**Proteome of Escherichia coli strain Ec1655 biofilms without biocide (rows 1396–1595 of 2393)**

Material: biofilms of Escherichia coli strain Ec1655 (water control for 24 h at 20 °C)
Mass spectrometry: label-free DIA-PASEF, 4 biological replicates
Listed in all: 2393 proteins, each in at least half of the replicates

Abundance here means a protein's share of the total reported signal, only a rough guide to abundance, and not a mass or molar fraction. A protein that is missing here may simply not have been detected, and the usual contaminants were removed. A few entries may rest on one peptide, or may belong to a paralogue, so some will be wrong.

1396. hpt: 60 ppm
1397. rsmF: 60 ppm
1398. galR: 59 ppm
1399. nlpE: 59 ppm
1400. yfcL: 59 ppm
1401. fumD: 59 ppm
1402. paoA: 59 ppm
1403. fabD: 59 ppm
1404. uvrB: 59 ppm
1405. tmk: 59 ppm
1406. ybjL: 59 ppm
1407. nudF: 58 ppm
1408. yjdJ: 58 ppm
1409. ygiS: 58 ppm
1410. zntA: 58 ppm
1411. yieH: 58 ppm
1412. appA: 58 ppm
1413. btuB: 58 ppm
1414. cueO: 58 ppm
1415. slt: 58 ppm
1416. frsA: 57 ppm
1417. menC: 57 ppm
1418. ydjE: 57 ppm
1419. aroL: 57 ppm
1420. mutS: 57 ppm
1421. holC: 57 ppm
1422. xylF: 57 ppm
1423. mraY: 57 ppm
1424. fucO: 57 ppm
1425. yodC: 57 ppm
1426. yheS: 57 ppm
1427. rluA: 56 ppm
1428. insH5: 56 ppm
1429. hypE: 56 ppm
1430. ribE: 56 ppm
1431. sapA: 56 ppm
1432. allE: 56 ppm
1433. araF: 56 ppm
1434. glnE: 56 ppm
1435. nikA: 56 ppm
1436. ynfB: 56 ppm
1437. yjfP: 55 ppm
1438. yjjX: 55 ppm
1439. ynfG: 55 ppm
1440. ilvD: 55 ppm
1441. wecC: 55 ppm
1442. hda: 55 ppm
1443. mrcA: 55 ppm
1444. cydD: 55 ppm
1445. ycgL: 55 ppm
1446. ypfH: 55 ppm
1447. tamA: 55 ppm
1448. ybaB: 55 ppm
1449. yciA: 55 ppm
1450. yehD: 55 ppm
1451. uvrD: 54 ppm
1452. waaG: 54 ppm
1453. epmB: 54 ppm
1454. yqjI: 54 ppm
1455. yejK: 54 ppm
1456. yfdI: 54 ppm
1457. perM: 54 ppm
1458. fliA: 54 ppm
1459. ydhR: 54 ppm
1460. sppA: 54 ppm
1461. mutM: 53 ppm
1462. rpiR: 53 ppm
1463. tsx: 53 ppm
1464. tcyN: 53 ppm
1465. lolC: 53 ppm
1466. nudB: 53 ppm
1467. pdeB: 53 ppm
1468. phrB: 53 ppm
1469. glaR: 53 ppm
1470. sufB: 53 ppm
1471. ylaC: 52 ppm
1472. fhuA: 52 ppm
1473. srlR: 52 ppm
1474. paaY: 52 ppm
1475. yibH: 52 ppm
1476. fliL: 52 ppm
1477. trkA: 52 ppm
1478. pdxH: 52 ppm
1479. dicA: 51 ppm
1480. nudE: 51 ppm
1481. pxpC: 51 ppm
1482. malQ: 51 ppm
1483. aidB: 51 ppm
1484. yffB: 51 ppm
1485. cadA: 51 ppm
1486. yfcD: 51 ppm
1487. rluF: 51 ppm
1488. moaD: 51 ppm
1489. pdxY: 50 ppm
1490. garD: 50 ppm
1491. yhdE: 50 ppm
1492. clpS: 50 ppm
1493. thyA: 50 ppm
1494. oppC: 50 ppm
1495. allR: 50 ppm
1496. plsY: 49 ppm
1497. speG: 49 ppm
1498. mukF: 49 ppm
1499. astA: 49 ppm
1500. mrdB: 49 ppm
1501. csgB: 49 ppm
1502. cdsA: 49 ppm
1503. ampD: 48 ppm
1504. rarA: 48 ppm
1505. envC: 48 ppm
1506. yacG: 48 ppm
1507. dkgB: 48 ppm
1508. letB: 48 ppm
1509. treC: 48 ppm
1510. ybdF: 48 ppm
1511. hycA: 48 ppm
1512. rseA: 48 ppm
1513. dusA: 48 ppm
1514. nlpA: 48 ppm
1515. cpdA: 48 ppm
1516. nfsA: 47 ppm
1517. pspF: 47 ppm
1518. tyrA: 47 ppm
1519. yggS: 47 ppm
1520. alkA: 47 ppm
1521. yccT: 47 ppm
1522. rbsC: 47 ppm
1523. nanR: 47 ppm
1524. matP: 47 ppm
1525. hypA: 47 ppm
1526. lacI: 47 ppm
1527. ynjB: 47 ppm
1528. yohF: 47 ppm
1529. ybjD: 47 ppm
1530. ung: 47 ppm
1531. eutL: 47 ppm
1532. holA: 46 ppm
1533. eco: 46 ppm
1534. usg: 46 ppm
1535. ydjF: 46 ppm
1536. artP: 46 ppm
1537. rffG: 46 ppm
1538. mscK: 46 ppm
1539. ydeJ: 46 ppm
1540. ilvA: 46 ppm
1541. wecA: 46 ppm
1542. ydcI: 45 ppm
1543. dgoR: 45 ppm
1544. waaU: 45 ppm
1545. sseB: 45 ppm
1546. aas: 45 ppm
1547. yebG: 45 ppm
1548. puuA: 45 ppm
1549. glpE: 45 ppm
1550. fepB: 45 ppm
1551. yafJ: 45 ppm
1552. dsdA: 45 ppm
1553. ydhV: 44 ppm
1554. dinJ: 44 ppm
1555. selU: 44 ppm
1556. cobB: 44 ppm
1557. yncE: 44 ppm
1558. fetB: 44 ppm
1559. ptrB: 44 ppm
1560. mdaB: 44 ppm
1561. yccF: 44 ppm
1562. yjcE: 44 ppm
1563. mdoB: 44 ppm
1564. def: 44 ppm
1565. dctR: 43 ppm
1566. priB: 43 ppm
1567. fadM: 43 ppm
1568. amtB: 43 ppm
1569. cmoM: 43 ppm
1570. lpxT: 43 ppm
1571. rlmA: 43 ppm
1572. hemN: 43 ppm
1573. cadC: 43 ppm
1574. otsB: 43 ppm
1575. lnt: 43 ppm
1576. pgpC: 43 ppm
1577. ravA: 43 ppm
1578. ubiB: 42 ppm
1579. pdeK: 42 ppm
1580. clcA: 42 ppm
1581. yhjD: 42 ppm
1582. lpxP: 42 ppm
1583. dapE: 42 ppm
1584. pspE: 42 ppm
1585. sad: 42 ppm
1586. dauA: 42 ppm
1587. avtA: 41 ppm
1588. potB: 41 ppm
1589. ybhP: 41 ppm
1590. yijO: 41 ppm
1591. entB: 41 ppm
1592. tsaB: 41 ppm
1593. cysN: 41 ppm
1594. ygfM: 41 ppm
1595. kup: 41 ppm